# STARD13, StAR related lipid transfer domain containing 13, Chlorocebus sabaeus

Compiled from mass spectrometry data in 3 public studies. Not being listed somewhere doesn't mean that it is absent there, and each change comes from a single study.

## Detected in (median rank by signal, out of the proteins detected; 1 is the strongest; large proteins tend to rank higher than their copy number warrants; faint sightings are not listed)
Vero E6 cells [rank 2100 of 5100 (2 studies, 1600 to 2600)]
COS-7 cells [rank 2800 of 7900 (1 study)]
Vero E6 cells (Chlorocebus sabaeus with Severe acute respiratory syndrome coronavirus 2) [rank 2600 of 5200 (2 studies, 2100 to 3000)]